Fumaric acid (entries 1 to 223 of 671)

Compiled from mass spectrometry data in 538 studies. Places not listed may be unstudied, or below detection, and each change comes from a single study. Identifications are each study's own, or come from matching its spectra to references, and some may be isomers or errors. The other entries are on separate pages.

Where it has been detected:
blood plasma (Homo sapiens)  38 studies
liver (Mus musculus)  32 studies
blood serum (Homo sapiens)  25 studies
blood serum (Mus musculus)  21 studies
blood plasma (Mus musculus)  20 studies
heart (Mus musculus)  15 studies
infected red blood cells (Plasmodium falciparum with Homo sapiens)  13 studies
urine (Homo sapiens)  9 studies
skeletal muscle (Mus musculus)  8 studies
feces (Mus musculus)  8 studies
bone marrow-derived macrophages (Mus musculus)  8 studies
cultured cells (Escherichia coli)  7 studies
K562 cells (Homo sapiens)  7 studies
kidney (Mus musculus)  7 studies
gastrocnemius muscle (Mus musculus)  7 studies
liver (Rattus norvegicus)  7 studies
cultured cells (Saccharomyces cerevisiae)  7 studies
liver (Homo sapiens)  6 studies
red blood cells (Homo sapiens)  6 studies
feces (Homo sapiens)  6 studies
lung (Mus musculus)  6 studies
MCF-7 cells (Homo sapiens)  5 studies
brain (Mus musculus)  5 studies
cecal contents (Mus musculus)  5 studies
cerebrospinal fluid (Homo sapiens)  4 studies
cerebrospinal fluid (Mus musculus)  4 studies
hippocampus (Mus musculus)  4 studies
heart (Rattus norvegicus)  4 studies
blood plasma (Rattus norvegicus)  4 studies
skeletal muscle (Bos taurus)  3 studies
saliva (Homo sapiens)  3 studies
breast milk (Homo sapiens)  3 studies
left ventricle (Homo sapiens)  3 studies
MDA-MB-231 cells (Homo sapiens)  3 studies
HEK293 cells (Homo sapiens)  3 studies
leaf (Lactuca sativa)  3 studies
retina (Mus musculus)  3 studies
colon (Mus musculus)  3 studies
spleen (Mus musculus)  3 studies
CD8+ T cells (Mus musculus)  3 studies
hippocampus (Rattus norvegicus)  3 studies
urine (Rattus norvegicus)  3 studies
cultured cells (Streptococcus mutans)  3 studies
shoot (Arabidopsis thaliana)  2 studies
leaf (Arabidopsis thaliana)  2 studies
root (Arabidopsis thaliana)  2 studies
L1 larva (Caenorhabditis elegans)  2 studies
larva (Danio rerio)  2 studies
liver (Danio rerio)  2 studies
whole body (Drosophila melanogaster)  2 studies
MDA-MB-468 cells (Homo sapiens)  2 studies
fibroblasts (Homo sapiens)  2 studies
induced neurons (Homo sapiens)  2 studies
786-O cells (Homo sapiens)  2 studies
PC-3 cells (Homo sapiens)  2 studies
xenograft tumor (Homo sapiens with Mus musculus)  2 studies
A375 cells (Homo sapiens)  2 studies
cerebellum (Homo sapiens)  2 studies
U2OS cells (Homo sapiens)  2 studies
HEK293T cells (Homo sapiens)  2 studies
embryo (Hordeum vulgare)  2 studies
placenta (Mus musculus)  2 studies
soleus muscle (Mus musculus)  2 studies
blood (Mus musculus)  2 studies
quadriceps muscle (Mus musculus)  2 studies
urine (Mus musculus)  2 studies
heart ventricle (Mus musculus)  2 studies
brown adipose tissue (Mus musculus)  2 studies
peritoneal macrophages (Mus musculus)  2 studies
cecum (Mus musculus)  2 studies
spleen B cells (Mus musculus)  2 studies
microglia (Mus musculus)  2 studies
cortex (Mus musculus)  2 studies
3T3-L1 cells (Mus musculus)  2 studies
frontal cortex (Mus musculus)  2 studies
brain (Rattus norvegicus)  2 studies
right ventricle (Rattus norvegicus)  2 studies
cultured cells (Salmonella enterica)  2 studies
cultured cells (Staphylococcus aureus)  2 studies
feces (microbial community with Homo sapiens)  2 studies
cultured cells (Acinetobacter johnsonii)  1 study
cultured cells (Acinetobacter radioresistens)  1 study
eggs (Aedes albopictus)  1 study
edible part (Allium cepa)  1 study
edible part (Allium sativum)  1 study
mature leaf (Amaranthus caudatus)  1 study
root (Amaranthus caudatus)  1 study
young leaf (Amaranthus caudatus)  1 study
whole animal (Aphaenogaster picea)  1 study
seedling (Arabidopsis thaliana)  1 study
seedling shoots (Arabidopsis thaliana)  1 study
inflorescence (Arabidopsis thaliana)  1 study
cultured cells (Auxenochlorella protothecoides)  1 study
merozoites (Babesia divergens)  1 study
cultured cells (Bacillus subtilis)  1 study
cultured cells (Beauveria bassiana)  1 study
edible part (Beta vulgaris)  1 study
blood serum (Bos indicus)  1 study
blood plasma (Bos taurus)  1 study
uterine fluid (Bos taurus)  1 study
aortic endothelial cells (Bos taurus)  1 study
hypocotyl explant (Brassica napus)  1 study
root (Brassica napus with Plasmodiophora brassicae)  1 study
leaf (Brassica nigra)  1 study
cultured cells (Breviolum minutum)  1 study
whole animal (Caenorhabditis elegans)  1 study
cultured cells (Candida albicans)  1 study
duodenum (Canis lupus familiaris)  1 study
ileum (Canis lupus familiaris)  1 study
colon (Canis lupus familiaris)  1 study
rectum (Canis lupus familiaris)  1 study
biceps femoris muscle (Canis lupus familiaris)  1 study
long digital extensor muscle (Canis lupus familiaris)  1 study
blood serum (Canis lupus familiaris)  1 study
MDCK cells (Canis lupus familiaris)  1 study
feces (Canis lupus familiaris)  1 study
whole larvae (Centroptilum triangulifer)  1 study
mother bulb (Corydalis yanhusuo)  1 study
son bulb (Corydalis yanhusuo)  1 study
root (Cynodon transvaalensis with Belonolaimus longicaudatus)  1 study
whole larva (Danio rerio)  1 study
embryo (Danio rerio)  1 study
brain (Danio rerio)  1 study
eye (Danio rerio)  1 study
fin (Danio rerio)  1 study
heart (Danio rerio)  1 study
intestine (Danio rerio)  1 study
muscle (Danio rerio)  1 study
blood serum (Danio rerio)  1 study
edible part (Daucus carota)  1 study
head (Drosophila melanogaster)  1 study
whole body (Drosophila pseudoobscura)  1 study
whole body (Drosophila sechellia)  1 study
whole body (Drosophila simulans)  1 study
larva (Duponchelia fovealis)  1 study
larva (Duponchelia fovealis with Beauveria bassiana)  1 study
fruit (Eriobotrya japonica)  1 study
biofilm (Escherichia coli)  1 study
colonized wood (Exidia glandulosa with Fagus sylvatica)  1 study
feces (Felis catus)  1 study
edible part (Fragaria x ananassa)  1 study
fruit (Fragaria x ananassa)  1 study
edible part (Glycine max)  1 study
cultured cells (Haemophilus influenzae)  1 study
latex (Hevea brasiliensis)  1 study
pancreas (Homo sapiens)  1 study
scalp (Homo sapiens)  1 study
glioma cells (Homo sapiens)  1 study
small airway epithelial cells (Homo sapiens with Human metapneumovirus)  1 study
HL-60 cells (Homo sapiens)  1 study
keratinocytes (Homo sapiens)  1 study
melanoma cells (Homo sapiens)  1 study
BeWo cells (Homo sapiens)  1 study
pluripotent stem cells (Homo sapiens)  1 study
prostate (Homo sapiens)  1 study
lung fibroblasts (Homo sapiens)  1 study
muscle (Homo sapiens)  1 study
HT-29 cells (Homo sapiens)  1 study
skeletal muscle (Homo sapiens)  1 study
DIPG cells (Homo sapiens)  1 study
HepG2 cells (Homo sapiens)  1 study
skin fibroblasts (Homo sapiens)  1 study
blood serum (Homo sapiens with Plasmodium falciparum)  1 study
feces (Homo sapiens with microbial community)  1 study
platelets (Homo sapiens)  1 study
NCI/ADR-RES cells (Homo sapiens)  1 study
jejunum lumen (Homo sapiens)  1 study
8988T cells (Homo sapiens)  1 study
CAR T cells (Homo sapiens)  1 study
HT-1080 cells (Homo sapiens)  1 study
HaCaT cells (Homo sapiens)  1 study
HK-2 cells (Homo sapiens)  1 study
786-M1A cells (Homo sapiens)  1 study
786-M2A cells (Homo sapiens)  1 study
HOG cells (Homo sapiens)  1 study
brain organoids (Homo sapiens)  1 study
monocyte-derived macrophages (Homo sapiens)  1 study
monocyte-derived macrophages (Homo sapiens with Leishmania donovani)  1 study
MOLM-13 cells (Homo sapiens)  1 study
midbrain organoids (Homo sapiens)  1 study
hPSC-derived Schwann cells (Homo sapiens)  1 study
fallopian tube epithelial cells (Homo sapiens)  1 study
ovarian cancer cells (Homo sapiens)  1 study
BIN-67 cells (Homo sapiens)  1 study
UOK262 cells (Homo sapiens)  1 study
amniotic fluid (Homo sapiens)  1 study
inferior temporal gyrus (Homo sapiens)  1 study
ICC21 cells (Homo sapiens)  1 study
prostate tumor xenograft (Homo sapiens with Mus musculus)  1 study
multiple myeloma cells (Homo sapiens)  1 study
SGBS cells (Homo sapiens)  1 study
SGBS adipocytes (Homo sapiens)  1 study
peripheral blood mononuclear cells (Homo sapiens)  1 study
tumor-associated myeloid cells (Homo sapiens)  1 study
colorectal cancer cells (Homo sapiens)  1 study
rectal tumor (Homo sapiens)  1 study
KURAMOCHI cells (Homo sapiens)  1 study
cortical organoids (Homo sapiens)  1 study
CD8 CAR-T cells (Homo sapiens)  1 study
primary tumor (Homo sapiens)  1 study
metastatic tumor (Homo sapiens)  1 study
glioblastoma cells (Homo sapiens)  1 study
JHOC-5 cells (Homo sapiens)  1 study
skin-derived cells (Homo sapiens)  1 study
BT-474 cells (Homo sapiens)  1 study
CAL-120 cells (Homo sapiens)  1 study
HCC1806 cells (Homo sapiens)  1 study
Hs 578T cells (Homo sapiens)  1 study
SUM159PT cells (Homo sapiens)  1 study
pulmonary artery smooth muscle cells (Homo sapiens)  1 study
lymphoblastoid cells (Homo sapiens)  1 study
iPSC-derived cardiomyocytes (Homo sapiens)  1 study
articular chondrocytes (Homo sapiens)  1 study
lung tumor (Homo sapiens)  1 study
MIA PaCa-2 cells (Homo sapiens)  1 study
red blood cells (Homo sapiens with Plasmodium falciparum)  1 study
blood (Homo sapiens)  1 study
SEM cells (Homo sapiens)  1 study
monocytes (Homo sapiens)  1 study
CAL-51 cells (Homo sapiens)  1 study
A375-VR cells (Homo sapiens)  1 study
red blood cells (Homo sapiens with Babesia divergens)  1 study
MCF10A cells (Homo sapiens)  1 study